# Oryctolagus cuniculus Fetuin B (FETUB)

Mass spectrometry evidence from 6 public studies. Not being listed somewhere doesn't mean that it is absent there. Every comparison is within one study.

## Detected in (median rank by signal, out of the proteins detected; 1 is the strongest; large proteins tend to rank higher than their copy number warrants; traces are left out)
heart left ventricle; #390 of 4300 (1 study)
liver; #260 of 800 (3 studies, 240 to 510)
seminal plasma; #280 of 460 (1 study)

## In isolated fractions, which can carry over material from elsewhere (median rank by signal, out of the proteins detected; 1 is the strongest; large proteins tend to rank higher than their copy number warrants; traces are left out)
blood serum, depleted of abundant proteins; #26 of 310 (1 study)
blood serum, depleted of abundant proteins (Oryctolagus cuniculus with Schistosoma japonicum); #30 of 280 (1 study)

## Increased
6 weeks after Schistosoma japonicum infection vs before infection — serum of New Zealand rabbits depleted of albumin and IgG — 2x (n=3, technical repeats)